Pseudomonas aeruginosa PA3302, MaoC-like domain-containing protein [G3XD52]

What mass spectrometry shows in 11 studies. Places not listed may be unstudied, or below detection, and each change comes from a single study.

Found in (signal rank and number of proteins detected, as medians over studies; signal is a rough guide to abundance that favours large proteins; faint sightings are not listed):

cultured cells: #550 of 3100 (8 studies, middle half 410 to 920)
intracellular in epithelial cells (Pseudomonas aeruginosa with Homo sapiens): #940 of 4200 (1 study)
cultured cells (Pseudomonas aeruginosa with Pseudomonas phage phiKZ): #1100 of 3000 (2 studies, 1000 to 1200)
cultured cells (Pseudomonas aeruginosa with Pseudomonas phage WCHPA-P1): #2300 of 3400 (1 study)

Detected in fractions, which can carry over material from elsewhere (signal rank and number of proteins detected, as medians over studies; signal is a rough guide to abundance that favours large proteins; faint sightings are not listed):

cultured cells, soluble fraction: #480 of 2200 (1 study)